**Chlamydomonas reinhardtii DCC1 (Outer Arm Dynein Docking Complex 1)**

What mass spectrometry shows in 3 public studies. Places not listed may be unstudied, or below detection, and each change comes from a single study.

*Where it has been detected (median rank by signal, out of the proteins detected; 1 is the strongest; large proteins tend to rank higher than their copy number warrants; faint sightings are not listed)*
- cultured cells [#2200 of 3500 (1 study)]

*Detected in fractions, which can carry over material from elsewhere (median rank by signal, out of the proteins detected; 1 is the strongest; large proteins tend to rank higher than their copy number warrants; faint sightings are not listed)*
- cilia [#47 of 940 (1 study)]

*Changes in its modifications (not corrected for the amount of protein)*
- S40 phosphorylation (CHLRE_17g703850v5): high light for 24 h vs normal light [Chlamydomonas reinhardtii cells grown photoautotrophically in TP medium (strains CC-124, CC-125 and CC-4375 IFT46::YFP)]: 4.7-fold higher (n=12)